Danio rerio tfr1b (Transferrin receptor protein 1)

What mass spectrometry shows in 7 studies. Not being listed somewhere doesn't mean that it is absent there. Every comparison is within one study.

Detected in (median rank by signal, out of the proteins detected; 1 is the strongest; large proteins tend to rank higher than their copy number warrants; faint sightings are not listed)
ventricle; no. 550 of 5000 (1 study)
PAC2 cells; no. 650 of 6400 (1 study)
atrium; no. 740 of 5300 (1 study)
heart; no. 790 of 1200 (1 study)
embryo; no. 2200 of 7700 (1 study)
sperm; no. 1900 of 4700 (1 study)
larval trunk; no. 2700 of 5700 (1 study)
liver; no. 2600 of 5200 (1 study)

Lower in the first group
zebrafish PAC2 embryonic cell line cultured cells | day 14 (stationary phase) vs day 8 (exponential phase) | 3.2× (n=4)
zebrafish PAC2 embryonic cell line cultured cells | day 28 (late stationary phase) vs day 4 (early exponential phase) | 4.4× (n=3)
zebrafish PAC2 embryonic cell line cultured cells | day 18 (early stationary phase) vs day 7 (mid-exponential phase) | 5.2× (n=3)